RHTO_05441 Alpha/beta hydrolase in Rhodotorula toruloides [M7XFH9]

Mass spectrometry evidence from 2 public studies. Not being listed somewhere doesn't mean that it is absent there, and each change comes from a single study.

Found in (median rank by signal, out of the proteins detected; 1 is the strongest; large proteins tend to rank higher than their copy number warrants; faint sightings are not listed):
- cultured cells | #1500 of 3000 (2 studies, 1400 to 1600)

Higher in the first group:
- Rhodotorula toruloides CBS 14 cells grown in batch bioreactor cultures under nitrogen limitation | xylose vs glucose as sole carbon source | 1.6× (n=3)
- Rhodotorula toruloides cells grown on xylose in batch bioreactors | adapted strain with 20 mmol/L H2O2 (171 h) vs parental strain without H2O2 (168 h), both in late stationary phase | 3.5× (n=3)

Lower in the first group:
- Rhodotorula toruloides cells grown on xylose in batch bioreactors | 120 h stationary phase vs 48 h exponential phase | 1.6× (n=3)
- Rhodotorula toruloides cells grown on xylose in batch bioreactors | 168 h late stationary phase vs 48 h exponential phase | 1.7× (n=3)